Protein abundance in livers of control-ASO-treated mice fed a choline-deficient, L-amino acid-defined high-fat diet (CGI-58 arm) [1-317 of 8883]

Mice were fed a choline-deficient, L-amino acid-defined, high-fat diet (CDAHFD), a regimen that quickly produces fatty liver, inflammation and fibrosis resembling metabolic dysfunction-associated steatohepatitis. These animals received a non-targeting control antisense oligonucleotide (ASO) and served as the reference group for mice given an ASO against CGI-58 (Abhd5), the coactivator of adipose triglyceride lipase that drives breakdown of lipid-droplet triglyceride. Whole liver was analysed.

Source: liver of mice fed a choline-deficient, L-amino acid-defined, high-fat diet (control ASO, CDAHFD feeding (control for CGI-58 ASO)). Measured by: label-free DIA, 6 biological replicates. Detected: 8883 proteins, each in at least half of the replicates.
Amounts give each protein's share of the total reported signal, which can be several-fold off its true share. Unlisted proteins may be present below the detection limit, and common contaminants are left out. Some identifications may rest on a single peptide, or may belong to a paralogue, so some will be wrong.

Rank,Symbol,Protein id,Protein,Abundance (ppm)
1,Fabp1,P12710,"Fatty acid-binding protein, liver",45000
2,Bhmt/Bhmt2,O35490,Betaine--homocysteine S-methyltransferase 1,19000
3,Cps1,Q8C196,"Carbamoyl-phosphate synthase [ammonia], mitochondrial",19000
4,Hba,P01942,Hemoglobin subunit alpha,18000
5,Hbb-b1,P02088,Hemoglobin subunit beta-1,17000
6,Gstp1,P19157,Glutathione S-transferase P 1,14000
7,Mup6/Mup17/Mup18/…,P02762,Major urinary protein 6,14000
8,Ca3,P16015,Carbonic anhydrase 3,13000
9,Eef1a1,P10126,Elongation factor 1-alpha 1,12000
10,H4c1,P62806,Histone H4,9700
11,Gapdh,P16858,Glyceraldehyde-3-phosphate dehydrogenase,8300
12,Actb/Actg1,P60710,"Actin, cytoplasmic 1",8300
13,Alb,P07724,Albumin,8100
14,Hmgcs2,P54869,"Hydroxymethylglutaryl-CoA synthase, mitochondrial",7900
15,Ass1,P16460,Argininosuccinate synthase,7700
16,Selenbp1/Selenbp2,P17563,Methanethiol oxidase,7400
17,Atp5f1b,P56480,"ATP synthase F(1) complex catalytic subunit beta, mitochondrial",6900
18,Mgst1,Q91VS7,Microsomal glutathione S-transferase 1,6800
19,Ces3a,Q63880,Carboxylesterase 3A,6400
20,Arg1,Q61176,Arginase-1,6300
21,Prdx1,P35700,Peroxiredoxin-1,6300
22,Gstm1,P10649,Glutathione S-transferase Mu 1,6100
23,Adh1,P00329,Alcohol dehydrogenase 1,6000
24,Calr,P14211,Calreticulin,5900
25,Atp5f1a,Q03265,"ATP synthase F(1) complex subunit alpha, mitochondrial",5900
26,Aldob,Q91Y97,Fructose-bisphosphate aldolase B,5900
27,Hspa5,P20029,Endoplasmic reticulum chaperone BiP,5600
28,Ugt2b1,Q8R084,UDP-glucuronosyltransferase,5600
29,Ldha,P06151,L-lactate dehydrogenase A chain,5000
30,Etfa,Q99LC5,"Electron transfer flavoprotein subunit alpha, mitochondrial",4900
31,Scp2,P32020,Sterol carrier protein 2,4800
32,Otc,P11725,"Ornithine transcarbamylase, mitochondrial",4800
33,H2bc14/H2bc3/H2bc4/…,P10854,Histone H2B type 1-M,4500
34,P4hb,P09103,Protein disulfide-isomerase,4500
35,Acaa2,Q8BWT1,"3-ketoacyl-CoA thiolase, mitochondrial",4400
36,Gpx1,P11352,Glutathione peroxidase 1,4400
37,Aldh2,P47738,"Aldehyde dehydrogenase, mitochondrial",4400
38,Ahcy,P50247,Adenosylhomocysteinase,4400
39,Rgn,Q64374,Regucalcin,4300
40,Sord,Q64442,Sorbitol dehydrogenase,4200
41,Acta2/Actg2/Acta1/…,P62737,"Actin, aortic smooth muscle",4100
42,Hsp90aa1/Hsp90ab1,P07901,Heat shock protein HSP 90-alpha,4000
43,Slc25a31/Slc25a5/Slc25a4,Q3V132,ADP/ATP translocase 4,4000
44,Glud1,P26443,"Glutamate dehydrogenase 1, mitochondrial",4000
45,Got2,P05202,"Aspartate aminotransferase, mitochondrial",3900
46,Ppia,P17742,Peptidyl-prolyl cis-trans isomerase A,3800
47,Dbi,P31786,Acyl-CoA-binding protein,3600
48,Aldh1a1,P24549,Aldehyde dehydrogenase 1A1,3500
49,Prdx4,O08807,Peroxiredoxin-4,3400
50,Uox,P25688,Uricase,3300
51,Mdh1,P14152,"Malate dehydrogenase, cytoplasmic",3200
52,Cyb5a,P56395,Cytochrome b5,3100
53,Mdh2,P08249,"Malate dehydrogenase, mitochondrial",3100
54,Ephx2,P34914,Bifunctional epoxide hydrolase 2,3000
55,Fah,P35505,Fumarylacetoacetase,2900
56,Krt8,P11679,"Keratin, type II cytoskeletal 8",2900
57,Etfb,Q9DCW4,Electron transfer flavoprotein subunit beta,2900
58,Hpd,P49429,4-hydroxyphenylpyruvate dioxygenase,2800
59,Gsta3,P30115,Glutathione S-transferase A3,2800
60,Nudt7,Q99P30,Peroxisomal coenzyme A diphosphatase NUDT7,2600
61,Cat,P24270,Catalase,2600
62,Hspd1,P63038,"60 kDa heat shock protein, mitochondrial",2500
63,H1-2,P15864,Histone H1.2,2500
64,Hsd17b6/Rdh7,Q9R092,17-beta-hydroxysteroid dehydrogenase type 6,2500
65,Ugt1a2/Ugt1a9/Ugt1a7/…,P70691,UDP-glucuronosyltransferase 1-2,2400
66,Ppib,P24369,Peptidyl-prolyl cis-trans isomerase B,2400
67,Fbp1,Q9QXD6,"Fructose-1,6-bisphosphatase 1",2400
68,Slc25a3,Q8VEM8,Solute carrier family 25 member 3,2400
69,Pgk1,P09411,Phosphoglycerate kinase 1,2400
70,Sardh,Q99LB7,"Sarcosine dehydrogenase, mitochondrial",2300
71,Ywhae,P62259,14-3-3 protein epsilon,2300
72,Acsl1,P41216,Long-chain-fatty-acid--CoA ligase 1,2300
73,Apoa1,Q00623,Apolipoprotein A-I,2300
74,H1-4,P43274,Histone H1.4,2200
75,Hspe1,Q64433,"10 kDa heat shock protein, mitochondrial",2200
76,Acat1,Q8QZT1,"Acetyl-CoA acetyltransferase, mitochondrial",2100
77,Mup17,B5X0G2,Major urinary protein 17,2100
78,Prdx6,O08709,Peroxiredoxin-6,2100
79,Ces3b,Q8VCU1,Carboxylesterase 3B,2100
80,Cyp2e1,Q05421,Cytochrome P450 2E1,2100
81,Pdia3,P27773,Protein disulfide-isomerase A3,2000
82,Akr1c6,P70694,Estradiol 17 beta-dehydrogenase 5,2000
83,Cyp2d9,P11714,Cytochrome P450 2D9,2000
84,Rdh16/Rdh7,O54909,Retinol dehydrogenase 16,2000
85,Hsd11b1,P50172,11-beta-hydroxysteroid dehydrogenase 1,2000
86,Krt18,P05784,"Keratin, type I cytoskeletal 18",2000
87,Mat1a,Q91X83,S-adenosylmethionine synthase isoform type-1,1900
88,Rps27a,P62983,Ubiquitin-ribosomal protein eS31 fusion protein,1900
89,Txn,P10639,Thioredoxin,1900
90,Eno1,P17182,Alpha-enolase,1900
91,Asl,Q91YI0,Argininosuccinate lyase,1900
92,Cyp2d26,Q8CIM7,Cytochrome P450 2D26,1900
93,Glul,P15105,Glutamine synthetase,1800
94,Ces1d,Q8VCT4,Carboxylesterase 1D,1800
95,Rps3,P62908,Small ribosomal subunit protein uS3,1800
96,Mttp,O08601,Microsomal triglyceride transfer protein large subunit,1800
97,Cox4i1,P19783,"Cytochrome c oxidase subunit 4 isoform 1, mitochondrial",1800
98,Gnmt,Q9QXF8,Glycine N-methyltransferase,1800
99,Aldh1l1,Q8R0Y6,Cytosolic 10-formyltetrahydrofolate dehydrogenase,1800
100,Inmt,P40936,Indolethylamine N-methyltransferase,1800
101,Rps25,P62852,Small ribosomal subunit protein eS25,1700
102,Rpl27a,P14115,Large ribosomal subunit protein uL15,1700
103,Cyp2a12,P56593,Cytochrome P450 2A12,1700
104,Ugt2b17,P17717,UDP-glucuronosyltransferase 2B17,1700
105,Atp5pb,Q9CQQ7,"ATP synthase peripheral stalk subunit b, mitochondrial",1700
106,Cyp2d10,P24456,Cytochrome P450 2D10,1700
107,Hadhb,Q99JY0,"Trifunctional enzyme subunit beta, mitochondrial",1600
108,Hsp90b1,P08113,Endoplasmin,1600
109,Idh1,O88844,Isocitrate dehydrogenase [NADP] cytoplasmic,1600
110,Acat2,Q8CAY6,"Acetyl-CoA acetyltransferase, cytosolic",1600
111,Mup8,E9PVW0,Major urinary protein 8,1500
112,Hsd17b4,P51660,Peroxisomal multifunctional enzyme type 2,1500
113,Hspa8,P63017,Heat shock cognate 71 kDa protein,1500
114,Rida,P52760,2-iminobutanoate/2-iminopropanoate deaminase,1500
115,Nme1,P15532,Nucleoside diphosphate kinase A,1500
116,Serpina1d,Q00897,Alpha-1-antitrypsin 1-4,1500
117,Rps10,P63325,Small ribosomal subunit protein eS10,1500
118,Tkfc,Q8VC30,Triokinase/FMN cyclase,1500
119,Atp5po,Q9DB20,"ATP synthase peripheral stalk subunit OSCP, mitochondrial",1400
120,Acadm,P45952,"Medium-chain specific acyl-CoA dehydrogenase, mitochondrial",1400
121,Aldh6a1,Q9EQ20,"Methylmalonate-semialdehyde/malonate-semialdehyde dehydrogenase [acylating], mitochondrial",1400
122,Stard10,Q9JMD3,START domain-containing protein 10,1400
123,Tubb5/Tubb4a/Tubb4b,P99024,Tubulin beta-5 chain,1400
124,Pah,P16331,Phenylalanine-4-hydroxylase,1400
125,Hadha,Q8BMS1,"Trifunctional enzyme subunit alpha, mitochondrial",1400
126,H3-3a/H3-5/H3c2/…,P84244,Histone H3.3,1400
127,Bdh1,Q80XN0,"D-beta-hydroxybutyrate dehydrogenase, mitochondrial",1300
128,Tf,Q921I1,Serotransferrin,1300
129,Tuba1b/Tuba1c/Tuba3a/…,P05213,Tubulin alpha-1B chain,1300
130,Mug2,P28666,Murinoglobulin-2,1300
131,Glo1,Q9CPU0,Lactoylglutathione lyase,1300
132,Sult2a8,Q8BGL3,Sulfotransferase 2A8,1300
133,Cyb5b,Q9CQX2,Cytochrome b5 type B,1300
134,Tpi1,P17751,Triosephosphate isomerase,1300
135,Mup20,Q5FW60,Major urinary protein 20,1300
136,Adk,P55264,Adenosine kinase,1300
137,Acsf2,Q8VCW8,"Medium-chain acyl-CoA ligase ACSF2, mitochondrial",1300
138,Eif4a1,P60843,Eukaryotic initiation factor 4A-I,1300
139,Haao,Q78JT3,"3-hydroxyanthranilate 3,4-dioxygenase",1200
140,Rpl14,Q9CR57,Large ribosomal subunit protein eL14,1200
141,Mup4/Mup3,P11590,Major urinary protein 4,1200
142,Gstz1,Q9WVL0,Maleylacetoacetate isomerase,1200
143,Gpd1,P13707,"Glycerol-3-phosphate dehydrogenase [NAD(+)], cytoplasmic",1200
144,Pdia6,Q922R8,Protein disulfide-isomerase A6,1200
145,Pygl,Q9ET01,"Glycogen phosphorylase, liver form",1200
146,Acat3,Q80X81,Acetyl-Coenzyme A acetyltransferase 3,1200
147,Hspa9,P38647,"Stress-70 protein, mitochondrial",1200
148,Acadl,P51174,"Long-chain specific acyl-CoA dehydrogenase, mitochondrial",1200
149,Acads,Q07417,"Short-chain specific acyl-CoA dehydrogenase, mitochondrial",1200
150,Pc,Q05920,"Pyruvate carboxylase, mitochondrial",1200
151,Eef2,P58252,Elongation factor 2,1200
152,Dmgdh,Q9DBT9,"Dimethylglycine dehydrogenase, mitochondrial",1200
153,Ppa1,Q9D819,Inorganic pyrophosphatase,1100
154,Akr1c14,Q91WT7,3-alpha-hydroxysteroid dehydrogenase type 1,1100
155,Atp5f1c,Q91VR2,"ATP synthase F(1) complex subunit gamma, mitochondrial",1100
156,Lap3,Q9CPY7,Cytosol aminopeptidase,1100
157,Uroc1,Q8VC12,Urocanate hydratase,1100
158,Tst,P52196,Thiosulfate sulfurtransferase,1100
159,Qdpr,Q8BVI4,Dihydropteridine reductase,1100
160,Hnrnpa2b1,O88569,Heterogeneous nuclear ribonucleoproteins A2/B1,1100
161,Rps28,P62858,Small ribosomal subunit protein eS28,1100
162,Tubal3/Tuba1b/Tuba1c/…,Q3UX10,Tubulin alpha chain-like 3,1100
163,Aldh4a1,Q8CHT0,"Delta-1-pyrroline-5-carboxylate dehydrogenase, mitochondrial",1100
164,Ptms,Q9D0J8,Parathymosin,1100
165,Pcbp1,P60335,Poly(rC)-binding protein 1,1100
166,Atp5mf,P56135,"ATP synthase F(0) complex subunit f, mitochondrial",1100
167,Hsd17b10,O08756,3-hydroxyacyl-CoA dehydrogenase type-2,1100
168,Serpina3k,P07759,Serine protease inhibitor A3K,1000
169,Rpl7a,P12970,Large ribosomal subunit protein eL8,1000
170,Akr1a1,Q9JII6,Aldo-keto reductase family 1 member A1,1000
171,Hadh,Q61425,"Hydroxyacyl-coenzyme A dehydrogenase, mitochondrial",1000
172,Ywhaz,P63101,14-3-3 protein zeta/delta,1000
173,Rps14,P62264,Small ribosomal subunit protein uS11,1000
174,Glyat,Q91XE0,Glycine N-acyltransferase,1000
175,Atp5pd,Q9DCX2,"ATP synthase peripheral stalk subunit d, mitochondrial",1000
176,Pck1,Q9Z2V4,"Phosphoenolpyruvate carboxykinase, cytosolic [GTP]",1000
177,Ugt2a3,Q8BWQ1,UDP-glucuronosyltransferase 2A3,1000
178,Pcbd1,P61458,Pterin-4-alpha-carbinolamine dehydratase,1000
179,Echs1,Q8BH95,"Enoyl-CoA hydratase, mitochondrial",990
180,Tmt1b,Q9DD20,Thiol S-methyltransferase TMT1B,990
181,Tkt,P40142,Transketolase,990
182,Ugp2,Q91ZJ5,UTP--glucose-1-phosphate uridylyltransferase,990
183,Arf5,P84084,ADP-ribosylation factor 5,980
184,Fmo5,P97872,Flavin-containing monooxygenase 5,970
185,Aco2,Q99KI0,"Aconitate hydratase, mitochondrial",970
186,Rps7,P62082,Small ribosomal subunit protein eS7,970
187,Rpl22,P67984,Large ribosomal subunit protein eL22,970
188,Rps18,P62270,Small ribosomal subunit protein uS13,960
189,Ctsb,P10605,Cathepsin B,960
190,Rps3a,P97351,Small ribosomal subunit protein eS1,960
191,Cltc,Q68FD5,Clathrin heavy chain 1,960
192,Slc27a2,O35488,Long-chain fatty acid transport protein 2,950
193,Csad,Q9DBE0,Cysteine sulfinic acid decarboxylase,950
194,Atp5f1d,Q9D3D9,"ATP synthase F(1) complex subunit delta, mitochondrial",950
195,Prdx5,P99029,"Peroxiredoxin-5, mitochondrial",950
196,Gcdh,Q60759,"Glutaryl-CoA dehydrogenase, mitochondrial",940
197,Aldh7a1,Q9DBF1,Alpha-aminoadipic semialdehyde dehydrogenase,940
198,Lrrc59,Q922Q8,Leucine-rich repeat-containing protein 59,940
199,Gsto1,O09131,Glutathione S-transferase omega-1,930
200,Esd,Q9R0P3,S-formylglutathione hydrolase,930
201,Mthfd1,Q922D8,"C-1-tetrahydrofolate synthase, cytoplasmic",920
202,Rpl26,P61255,Large ribosomal subunit protein uL24,920
203,Maob,Q8BW75,Amine oxidase [flavin-containing] B,920
204,Grhpr,Q91Z53,Glyoxylate reductase/hydroxypyruvate reductase,900
205,Cyb5r3,Q9DCN2,NADH-cytochrome b5 reductase 3,900
206,Cfl1/Cfl2,P18760,Cofilin-1,900
207,Acaa1b/Acaa1a,Q8VCH0,"3-ketoacyl-CoA thiolase B, peroxisomal",900
208,Rps9,Q6ZWN5,Small ribosomal subunit protein uS4,900
209,H2ac12/H2ac7/H2ac15/…,Q8CGP6,Histone H2A type 1-H,900
210,Got1,P05201,"Aspartate aminotransferase, cytoplasmic",900
211,Rps16,P14131,Small ribosomal subunit protein uS9,890
212,Atp5me,Q06185,"ATP synthase F(0) complex subunit e, mitochondrial",890
213,Ugt2b34,Q8K154,UDP-glucuronosyltransferase,880
214,Hsd17b13,Q8VCR2,17-beta-hydroxysteroid dehydrogenase 13,880
215,Hgd,O09173,"Homogentisate 1,2-dioxygenase",870
216,Sdha,Q8K2B3,"Succinate dehydrogenase [ubiquinone] flavoprotein subunit, mitochondrial",870
217,Vdac1,Q60932,Non-selective voltage-gated ion channel VDAC1,870
218,Pgrmc1,O55022,Membrane-associated progesterone receptor component 1,870
219,Gulo,P58710,L-gulonolactone oxidase,870
220,Ak2,Q9WTP6,"Adenylate kinase 2, mitochondrial",870
221,Aadac,Q99PG0,Arylacetamide deacetylase,860
222,Rpl6,P47911,Large ribosomal subunit protein eL6,860
223,Pbld2,Q9CXN7,Phenazine biosynthesis-like domain-containing protein 2,860
224,Hnrnpk,P61979,Heterogeneous nuclear ribonucleoprotein K,860
225,Nipsnap1,O55125,Protein NipSnap homolog 1,840
226,Mtco2,P00405,Cytochrome c oxidase subunit 2,840
227,Rps8,P62242,Small ribosomal subunit protein eS8,840
228,Eif5a2/Eif5a,Q8BGY2,Eukaryotic translation initiation factor 5A-2,830
229,Apoe,P08226,Apolipoprotein E,830
230,Uqcrc1,Q9CZ13,"Cytochrome b-c1 complex subunit 1, mitochondrial",820
231,Ces1f,Q91WU0,Carboxylesterase 1F,820
232,Ak3,Q9WTP7,"GTP:AMP phosphotransferase AK3, mitochondrial",820
233,Vcp,Q01853,Transitional endoplasmic reticulum ATPase,810
234,Pebp1,P70296,Phosphatidylethanolamine-binding protein 1,810
235,Rack1,P68040,Small ribosomal subunit protein RACK1,800
236,Hnrnpa3,Q8BG05,Heterogeneous nuclear ribonucleoprotein A3,800
237,Uqcrc2,Q9DB77,"Cytochrome b-c1 complex subunit 2, mitochondrial",800
238,Rpsa,P14206,Small ribosomal subunit protein uS2,800
239,Suclg1,Q9WUM5,"Succinate--CoA ligase [ADP/GDP-forming] subunit alpha, mitochondrial",790
240,Agxt,O35423,Alanine--glyoxylate aminotransferase,780
241,Rps26,P62855,Small ribosomal subunit protein eS26,770
242,Slc27a5,Q4LDG0,Long-chain fatty acid transport protein 5,770
243,Oat,P29758,"Ornithine aminotransferase, mitochondrial",770
244,Rplp2,P99027,Large ribosomal subunit protein P2,760
245,Cyp2c54/Cyp2c50/Cyp2c37,Q6XVG2,Cytochrome P450 2C54,760
246,Rpl27,P61358,Large ribosomal subunit protein eL27,760
247,Gm4952,Q5FW57,Glycine N-acyltransferase-like protein,750
248,Vim,P20152,Vimentin,750
249,Hpx,Q91X72,Hemopexin,750
250,Rdx,P26043,Radixin,750
251,Sult1a1,P52840,Sulfotransferase 1A1,740
252,Rps13,P62301,Small ribosomal subunit protein uS15,740
253,Ugt2b36,Q3UEP4,UDP-glucuronosyltransferase,740
254,Anxa5,P48036,Annexin A5,730
255,Rplp0,P14869,Large ribosomal subunit protein uL10,730
256,Cyp2f2,P33267,Cytochrome P450 2F2,730
257,Bphl,Q8R164,Serine hydrolase BPHL,720
258,Aox3,G3X982,Aldehyde oxidase 3,720
259,Atp1a1,Q8VDN2,Sodium/potassium-transporting ATPase subunit alpha-1,720
260,Fkbp2,P45878,Peptidyl-prolyl cis-trans isomerase FKBP2,720
261,Pzp,Q61838,Pregnancy zone protein,720
262,Rpl30,P62889,Large ribosomal subunit protein eL30,710
263,Decr1,Q9CQ62,"2,4-dienoyl-CoA reductase [(3E)-enoyl-CoA-producing], mitochondrial",710
264,Acadvl,P50544,"Very long-chain specific acyl-CoA dehydrogenase, mitochondrial",710
265,Abcd3,P55096,ATP-binding cassette sub-family D member 3,710
266,Cth,Q8VCN5,Cystathionine gamma-lyase,710
267,Pgm1,Q9D0F9,Phosphoglucomutase-1,710
268,Agxt2,Q3UEG6,"Alanine--glyoxylate aminotransferase 2, mitochondrial",700
269,Rps4x,P62702,Small ribosomal subunit protein eS4,690
270,Sdhb,Q9CQA3,"Succinate dehydrogenase [ubiquinone] iron-sulfur subunit, mitochondrial",690
271,Eci1,P42125,"Enoyl-CoA delta isomerase 1, mitochondrial",690
272,Rpl38,Q9JJI8,Large ribosomal subunit protein eL38,680
273,Msra,Q9D6Y7,Mitochondrial peptide methionine sulfoxide reductase,680
274,Eef1g,Q9D8N0,Elongation factor 1-gamma,670
275,Akr1c13,Q8VC28,Aldo-keto reductase family 1 member C13,670
276,Ssr4,Q62186,Translocon-associated protein subunit delta,660
277,Rpl23a,P62751,Large ribosomal subunit protein uL23,660
278,Gpt,Q8QZR5,Alanine aminotransferase 1,660
279,Acsm1,Q91VA0,"Acyl-coenzyme A synthetase ACSM1, mitochondrial",660
280,Fh,P97807,"Fumarate hydratase, mitochondrial",660
281,Atp5pf,P97450,"ATP synthase peripheral stalk subunit F6, mitochondrial",660
282,Aco1,P28271,Cytoplasmic aconitate hydratase,650
283,Rps2,P25444,Small ribosomal subunit protein uS5,650
284,Rps12,P63323,Small ribosomal subunit protein eS12,650
285,Ftcd,Q91XD4,Formimidoyltransferase-cyclodeaminase,650
286,Sod2,P09671,"Superoxide dismutase [Mn], mitochondrial",650
287,Fga,E9PV24,Fibrinogen alpha chain,640
288,Pabpc1l/Pabpc1,A2A5N3,Polyadenylate-binding protein 1-like,640
289,Slc25a13,Q9QXX4,"Electrogenic aspartate/glutamate antiporter SLC25A13, mitochondrial",640
290,Dpys,Q9EQF5,Dihydropyrimidinase,630
291,Hp,Q61646,Haptoglobin,630
292,Apoa4,P06728,Apolipoprotein A-IV,630
293,Aldh8a1,Q8BH00,2-aminomuconic semialdehyde dehydrogenase,620
294,Serpina1a/Serpina1c,P07758,Alpha-1-antitrypsin 1-1,620
295,Rpl13a,P19253,Large ribosomal subunit protein uL13,620
296,Cct8,P42932,T-complex protein 1 subunit theta,620
297,Pdia4,P08003,Protein disulfide-isomerase A4,620
298,Acox1,Q9R0H0,Peroxisomal acyl-coenzyme A oxidase 1,610
299,Fgb,Q8K0E8,Fibrinogen beta chain,610
300,Ivd,Q9JHI5,"Isovaleryl-CoA dehydrogenase, mitochondrial",610
301,Pfn1,P62962,Profilin-1,610
302,Sult1d1,Q3UZZ6,Sulfotransferase 1 family member D1,610
303,Sec14l2,Q99J08,SEC14-like protein 2,600
304,Comt,O88587,Catechol O-methyltransferase,600
305,Rpl13,P47963,Large ribosomal subunit protein eL13,600
306,Etfdh,Q921G7,"Electron transfer flavoprotein-ubiquinone oxidoreductase, mitochondrial",600
307,Rps23,P62267,Small ribosomal subunit protein uS12,600
308,Mtarc2,Q922Q1,Mitochondrial amidoxime reducing component 2,600
309,Hoga1,Q9DCU9,"4-hydroxy-2-oxoglutarate aldolase, mitochondrial",590
310,Rpl24,Q8BP67,Large ribosomal subunit protein eL24,590
311,Pdha1,P35486,"Pyruvate dehydrogenase E1 component subunit alpha, somatic form, mitochondrial",590
312,Prdx3,P20108,"Thioredoxin-dependent peroxide reductase, mitochondrial",580
313,Cyp1a2,P00186,Cytochrome P450 1A2,580
314,Rpl17,Q9CPR4,Large ribosomal subunit protein uL22,580
315,Kmo,Q91WN4,Kynurenine 3-monooxygenase,580
316,Ces2a,Q8QZR3,Pyrethroid hydrolase Ces2a,580
317,Khk,P97328,Ketohexokinase,570

Liver fatty acid-binding protein heads the list, and the urea cycle enzymes carbamoyl-phosphate synthase 1, argininosuccinate synthase, arginase-1 and ornithine transcarbamylase sit near the top, as expected for hepatocytes. Betaine-homocysteine methyltransferase, which remethylates homocysteine using the choline-derived methyl donor betaine, is among the most abundant proteins. Hemoglobin subunits rank high because liver holds much blood.